== Probable lipoxygenase 6 (Os03g0179900), Oryza sativa ==

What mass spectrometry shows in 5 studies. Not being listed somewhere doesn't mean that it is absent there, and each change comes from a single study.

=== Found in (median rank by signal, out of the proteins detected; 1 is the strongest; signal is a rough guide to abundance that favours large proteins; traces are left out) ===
leaf (Oryza sativa with Magnaporthe oryzae)	rank 1400 of 2300 (1 study)
shoot (Oryza sativa with Rhizoctonia solani)	rank 2000 of 4300 (1 study)
shoot	rank 2300 of 4300 (1 study)
leaf	rank 2900 of 6800 (4 studies, 1300 to 4700)